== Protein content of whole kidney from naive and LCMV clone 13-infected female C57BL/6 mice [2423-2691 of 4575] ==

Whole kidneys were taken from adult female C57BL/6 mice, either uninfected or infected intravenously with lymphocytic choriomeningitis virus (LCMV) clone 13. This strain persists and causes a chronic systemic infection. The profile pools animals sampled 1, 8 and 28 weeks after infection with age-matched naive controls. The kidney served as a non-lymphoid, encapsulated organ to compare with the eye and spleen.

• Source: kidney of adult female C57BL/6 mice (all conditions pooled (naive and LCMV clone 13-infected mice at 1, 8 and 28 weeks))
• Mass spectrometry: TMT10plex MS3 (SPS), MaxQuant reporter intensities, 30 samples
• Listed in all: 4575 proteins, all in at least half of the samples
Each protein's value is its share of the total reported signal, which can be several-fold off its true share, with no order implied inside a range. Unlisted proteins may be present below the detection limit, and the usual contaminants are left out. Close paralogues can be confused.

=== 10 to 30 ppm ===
• A1cf, APOBEC1 complementation factor
• Aak1, AP2-associated protein kinase 1
• Abcf2, ATP-binding cassette sub-family F member 2
• Abhd6, Monoacylglycerol lipase ABHD6
• Acacb, Acetyl-CoA carboxylase 2
• Acot7, Cytosolic acyl coenzyme A thioester hydrolase
• Actl6a, Actin-like protein 6A
• Ada, Adenosine deaminase
• Adck1, AarF domain-containing protein kinase 1
• Adprh, ADP-ribosylhydrolase ARH1
• Adss1, Adenylosuccinate synthetase isozyme 1
• Akr1b8, Aldose reductase-related protein 2
• Alg2, Alpha-1,3/1,6-mannosyltransferase ALG2
• Alg5, Dolichyl-phosphate beta-glucosyltransferase
• Ap1s1, AP-1 complex subunit sigma-1A
• Apob, Apolipoprotein B-100
• Araf, Serine/threonine-protein kinase A-Raf
• Arglu1, Arginine and glutamate-rich protein 1
• Arhgef12, Rho guanine nucleotide exchange factor 12
• Arih1, E3 ubiquitin-protein ligase ARIH1
• Arl2, ADP-ribosylation factor-like protein 2
• Atp6v0d2, V-type proton ATPase subunit d 2
• Atp7a, Copper-transporting ATPase 1
• Atpaf1, ATP synthase mitochondrial F1 complex assembly factor 1
• Atpaf2, ATP synthase mitochondrial F1 complex assembly factor 2
• Aup1, Lipid droplet-regulating VLDL assembly factor AUP1
• Bax, Apoptosis regulator BAX
• Bclaf1, Bcl-2-associated transcription factor 1
• Bcs1l, Mitochondrial chaperone BCS1
• Bola3, BolA-like protein 3
• C2cd2l, Phospholipid transfer protein C2CD2L
• Carmil1, F-actin-uncapping protein LRRC16A
• Cdc5l, Cell division cycle 5-like protein
• Cdk11b, Cyclin-dependent kinase 11B
• Ces2e, Pyrethroid hydrolase Ces2e
• Cfap20, Cilia- and flagella-associated protein 20
• Cfi, Complement factor I
• Clasp2, CLIP-associating protein 2
• Clcc1, Chloride channel CLIC-like protein 1
• Clcn5, H(+)/Cl(-) exchange transporter 5
• Clcnka, Chloride channel protein ClC-Ka
• Clcnkb, Chloride channel protein ClC-Kb
• Cspg4, Chondroitin sulfate proteoglycan 4
• Cst3, Cystatin-C
• Cyb5r1, NADH-cytochrome b5 reductase 1
• Cyp20a1, Cytochrome P450 20A1
• Cyp2a5, Cytochrome P450 2A5
• Cyp2d11, Cytochrome P450 2D11
• Cyp2s1, Cytochrome P450 2S1
• Dazap1, DAZ-associated protein 1
• Dcun1d1, DCN1-like protein 1
• Dennd10, DENN domain-containing protein 10
• Dhcr24, Delta(24)-sterol reductase
• Dhrs7, Dehydrogenase/reductase SDR family member 7
• Dnajb1, DnaJ homolog subfamily B member 1
• Dnajc10, DnaJ homolog subfamily C member 10
• Dnajc7, DnaJ homolog subfamily C member 7
• Dpys, Dihydropyrimidinase
• Dtd2, D-aminoacyl-tRNA deacylase 2
• Dtymk, Thymidylate kinase
• Eif1b/Eif1, Eukaryotic translation initiation factor 1b
• Elmo3, Engulfment and cell motility protein 3
• Emc3, ER membrane protein complex subunit 3
• Eml1, Echinoderm microtubule-associated protein-like 1
• Endog, Endonuclease G, mitochondrial
• Erbin, Erbin
• Erc1, ELKS/Rab6-interacting/CAST family member 1
• Ero1a, ERO1-like protein alpha
• Exoc5, Exocyst complex component 5
• Exoc8, Exocyst complex component 8
• Far1, Fatty acyl-CoA reductase 1
• Farp2, FERM, ARHGEF and pleckstrin domain-containing protein 2
• Fbln1, Fibulin-1
• Fcho2, F-BAR domain only protein 2
• Fdps, Farnesyl pyrophosphate synthase
• Fermt3, Fermitin family homolog 3
• Fgf1, Fibroblast growth factor 1
• Fhit, Bis(5'-adenosyl)-triphosphatase
• Fkbp15, FK506-binding protein 15
• Fmr1, Fragile X messenger ribonucleoprotein 1
• Fndc3a, Fibronectin type-III domain-containing protein 3A
• Gaa, Lysosomal alpha-glucosidase
• Ganc, Neutral alpha-glucosidase C
• Gatd1, Glutamine amidotransferase-like class 1 domain-containing protein 1
• Gde1, Glycerophosphodiester phosphodiesterase 1
• Gipc1, PDZ domain-containing protein GIPC1
• Gmppb, Mannose-1-phosphate guanylyltransferase catalytic subunit beta
• Gng12, Guanine nucleotide-binding protein G(I)/G(S)/G(O) subunit gamma-12
• Golga5, Golgin subfamily A member 5
• Gpc4, Glypican-4
• Gpt2, Alanine aminotransferase 2
• Gripap1, GRIP1-associated protein 1
• Guk1, Guanylate kinase
• Gusb, Beta-glucuronidase
• Gyg1, Glycogenin-1
• H2-Ab1, H-2 class II histocompatibility antigen, A beta chain
• Hars2, Histidine--tRNA ligase, mitochondrial
• Hdac2, Histone deacetylase 2
• Hdhd3, Haloacid dehalogenase-like hydrolase domain-containing protein 3
• Heatr5b, HEAT repeat-containing protein 5B
• Hint3, Adenosine 5'-monophosphoramidase HINT3
• Hook3, Protein Hook homolog 3
• Hscb, Iron-sulfur cluster co-chaperone protein HscB
• Hsd3b3/Hsd3b6, 3 beta-hydroxysteroid dehydrogenase/Delta 5-->4-isomerase type 3
• Htra2, Serine protease HTRA2, mitochondrial
• Idi1, Isopentenyl-diphosphate Delta-isomerase 1
• Isg15, Ubiquitin-like protein ISG15
• Itsn2, Intersectin-2
• Kank2, KN motif and ankyrin repeat domain-containing protein 2
• Kdm3b, Lysine-specific demethylase 3B
• Kdsr, 3-ketodihydrosphingosine reductase
• Kif21a, Kinesin-like protein KIF21A
• Klhdc7a, Kelch domain-containing protein 7A
• Kpna3, Importin subunit alpha-4
• Kpna6, Importin subunit alpha-7
• Larp7, La-related protein 7
• Lgals3bp, Galectin-3-binding protein
• Lmcd1, LIM and cysteine-rich domains protein 1
• Lrrk2, Leucine-rich repeat serine/threonine-protein kinase 2
• Lsm6, U6 snRNA-associated Sm-like protein LSm6
• Man2b1, Lysosomal alpha-mannosidase
• Man2c1, Alpha-mannosidase 2C1
• Map2k3, Dual specificity mitogen-activated protein kinase kinase 3
• Mapre2, Microtubule-associated protein RP/EB family member 2
• Men1, Menin
• Mif, Macrophage migration inhibitory factor
• Mindy1, Ubiquitin carboxyl-terminal hydrolase MINDY-1
• Mink1/Tnik, Misshapen-like kinase 1
• Mix23, Protein MIX23
• Mmab, Corrinoid adenosyltransferase MMAB
• Mocs1, Molybdenum cofactor biosynthesis protein 1
• Mon2, Protein MON2 homolog
• Mri1, Methylthioribose-1-phosphate isomerase
• Mrpl27, Large ribosomal subunit protein bL27m
• Mrpl28, Large ribosomal subunit protein bL28m
• Mrpl39, Large ribosomal subunit protein mL39
• Mrpl50, Large ribosomal subunit protein mL50
• Mrps10, Small ribosomal subunit protein uS10m
• Mrps2, Small ribosomal subunit protein uS2m
• Mrps23, Small ribosomal subunit protein mS23
• Mrps6, Small ribosomal subunit protein bS6m
• Mtif2, Translation initiation factor IF-2, mitochondrial
• Mtmr12, Myotubularin-related protein 12
• Mtres1, Mitochondrial transcription rescue factor 1
• Mtrex, Exosome RNA helicase MTR4
• Mvd, Diphosphomevalonate decarboxylase
• Myl1/Myl3, Myosin light chain 1/3, skeletal muscle isoform
• Nans, N-acetylneuraminate-9-phosphate synthase
• Nasp, Nuclear autoantigenic sperm protein
• Nat2, Arylamine N-acetyltransferase 2
• Ncbp1, Nuclear cap-binding protein subunit 1
• Ndrg2, Protein NDRG2
• Nedd8, Ubiquitin-like protein NEDD8
• Nhlrc2, NHL repeat-containing protein 2
• Nhlrc3, NHL repeat-containing protein 3
• Nphs2, Podocin
• Nsdhl, Sterol-4-alpha-carboxylate 3-dehydrogenase, decarboxylating
• Nt5e, 5'-nucleotidase
• Ntn4, Netrin-4
• Nucb2, Nucleobindin-2
• Nup133, Nuclear pore complex protein Nup133
• Nup155, Nuclear pore complex protein Nup155
• Nup214, Nuclear pore complex protein Nup214
• Ogn, Mimecan
• Osbpl1a, Oxysterol-binding protein-related protein 1
• Osbpl6, Oxysterol-binding protein-related protein 6
• Pacsin3, Protein kinase C and casein kinase II substrate protein 3
• Pafah1b3, Platelet-activating factor acetylhydrolase IB subunit alpha1
• Pak1, Serine/threonine-protein kinase PAK 1
• Patj, InaD-like protein
• Pcna, Proliferating cell nuclear antigen
• Pea15, Astrocytic phosphoprotein PEA-15
• Pgap1, GPI inositol-deacylase
• Phldb2, Pleckstrin homology-like domain family B member 2
• Phyhipl, Phytanoyl-CoA hydroxylase-interacting protein-like
• Pin1, Peptidyl-prolyl cis-trans isomerase NIMA-interacting 1
• Plch1, 1-phosphatidylinositol 4,5-bisphosphate phosphodiesterase eta-1
• Polr2a, DNA-directed RNA polymerase II subunit RPB1
• Polr2b, DNA-directed RNA polymerase II subunit RPB2
• Prkaa1, 5'-AMP-activated protein kinase catalytic subunit alpha-1
• Prom2, Prominin-2
• Prpf31, U4/U6 small nuclear ribonucleoprotein Prp31
• Pspc1, Paraspeckle component 1
• Ptgds, Prostaglandin-H2 D-isomerase
• Ptpmt1, Phosphatidylglycerophosphatase and protein-tyrosine phosphatase 1
• Qrsl1, Glutamyl-tRNA(Gln) amidotransferase subunit A, mitochondrial
• Rab11fip5, Rab11 family-interacting protein 5
• Rae1, mRNA export factor
• Ranbp3, Ran-binding protein 3
• Rbm12, RNA-binding protein 12
• Rcc2, Protein RCC2
• Rcn1, Reticulocalbin-1
• Rcn2, Reticulocalbin-2
• Rilp, Rab-interacting lysosomal protein
• Ripk1, Receptor-interacting serine/threonine-protein kinase 1
• Rnf114, E3 ubiquitin-protein ligase RNF114
• Rnmt, mRNA cap guanine-N(7) methyltransferase
• Rp2, Protein XRP2
• Rpa1, Replication protein A 70 kDa DNA-binding subunit
• S100a10, Protein S100-A10
• S100a4, Protein S100-A4
• Sccpdh, Saccharopine dehydrogenase-like oxidoreductase
• Sec11a, Signal peptidase complex catalytic subunit SEC11A
• Sephs1, Selenide, water dikinase 1
• Serpinf1, Pigment epithelium-derived factor
• Sh3gl1, Endophilin-A2
• Sigirr, Single Ig IL-1-related receptor
• Slc12a6, Solute carrier family 12 member 6
• Slc25a16, Solute carrier family 25 member 16
• Slc25a19, Mitochondrial thiamine pyrophosphate carrier
• Slc25a35, Solute carrier family 25 member 35
• Slc25a46, Mitochondrial outer membrane protein SLC25A46
• Slc30a9, Proton-coupled zinc antiporter SLC30A9, mitochondrial
• Slc35a3, UDP-N-acetylglucosamine transporter
• Slmap, Sarcolemmal membrane-associated protein
• Smap, Small acidic protein
• Smchd1, Structural maintenance of chromosomes flexible hinge domain-containing protein 1
• Smu1, WD40 repeat-containing protein SMU1
• Snrnp40, U5 small nuclear ribonucleoprotein 40 kDa protein
• Snrpa, U1 small nuclear ribonucleoprotein A
• Snrpa1, U2 small nuclear ribonucleoprotein A'
• Sorl1, Sortilin-related receptor
• Spryd4, SPRY domain-containing protein 4
• Sptlc1, Serine palmitoyltransferase 1
• Srp14, Signal recognition particle 14 kDa protein
• Srsf7, Serine/arginine-rich splicing factor 7
• Stk39, STE20/SPS1-related proline-alanine-rich protein kinase
• Stt3b, Dolichyl-diphosphooligosaccharide--protein glycosyltransferase subunit STT3B
• Stx12, Syntaxin-12
• Svil, Supervillin
• Tango2, Transport and Golgi organization 2 homolog
• Tap1, Antigen peptide transporter 1
• Tap2, Antigen peptide transporter 2
• Tars2, Threonine--tRNA ligase, mitochondrial
• Tbc1d13, TBC1 domain family member 13
• Tgoln1/Tgoln2, Trans-Golgi network integral membrane protein 1
• Thsd7a, Thrombospondin type-1 domain-containing protein 7A
• Tial1, Nucleolysin TIAR
• Timm17b, Mitochondrial import inner membrane translocase subunit Tim17-B
• Timm21, Mitochondrial import inner membrane translocase subunit Tim21
• Tmem214, Transmembrane protein 214
• Tnks1bp1, 182 kDa tankyrase-1-binding protein
• Tomm34, Mitochondrial import receptor subunit TOM34
• Trip12, E3 ubiquitin-protein ligase TRIP12
• Tsnax, Translin-associated protein X
• Ttll12, Tubulin--tyrosine ligase-like protein 12
• Txn2, Thioredoxin, mitochondrial
• U2surp, U2 snRNP-associated SURP motif-containing protein
• Uba3, NEDD8-activating enzyme E1 catalytic subunit
• Ube2i, SUMO-conjugating enzyme UBC9
• Ublcp1, Ubiquitin-like domain-containing CTD phosphatase 1
• Ubqln1, Ubiquilin-1
• Ufd1, Ubiquitin recognition factor in ER-associated degradation protein 1
• Upp1, Uridine phosphorylase 1
• Usp15, Ubiquitin carboxyl-terminal hydrolase 15
• Vbp1, Prefoldin subunit 3
• Vnn1, Pantetheinase
• Vps18, Vacuolar protein sorting-associated protein 18 homolog
• Vps26c, Vacuolar protein sorting-associated protein 26C
• Vps33b, Vacuolar protein sorting-associated protein 33B
• Vps45, Vacuolar protein sorting-associated protein 45
• Vps50, Syndetin
• Wars2, Tryptophan--tRNA ligase, mitochondrial
• Washc5, WASH complex subunit 5
• Wdr13, WD repeat-containing protein 13
• Wdr81, WD repeat-containing protein 81
• Xpo5, Exportin-5
• Yars2, Tyrosine--tRNA ligase, mitochondrial
• Znf326, DBIRD complex subunit ZNF326